# Cer 18:1;O2/12:0

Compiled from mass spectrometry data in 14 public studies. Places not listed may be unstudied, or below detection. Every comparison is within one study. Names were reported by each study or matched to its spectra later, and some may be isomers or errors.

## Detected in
Th17 cells (Homo sapiens)  2 studies
liver (Mus musculus)  2 studies
head (Drosophila melanogaster)  1 study
blood plasma (Homo sapiens)  1 study
Huh-7 Lok cells (Homo sapiens)  1 study
pancreatic cyst fluid (Homo sapiens)  1 study
feces (Homo sapiens)  1 study
intestinal lumen (Homo sapiens)  1 study
stool (Homo sapiens)  1 study
left ventricle (Homo sapiens)  1 study
blood serum (Mus musculus)  1 study
lung (Mus musculus)  1 study
cerebral cortex (Mus musculus)  1 study